## Cell division protein kinase 5 (Cdk5) in Cricetulus griseus [G3HB69]

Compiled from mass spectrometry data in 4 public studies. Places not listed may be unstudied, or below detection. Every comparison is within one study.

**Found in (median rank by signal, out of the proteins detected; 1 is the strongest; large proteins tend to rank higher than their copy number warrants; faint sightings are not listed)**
CHO cells; rank 770 of 1200 (1 study)
CHO-K1 cells; rank 1800 of 4400 (3 studies, 1500 to 2600)
CHO-K1GS cells; rank 2500 of 4700 (1 study)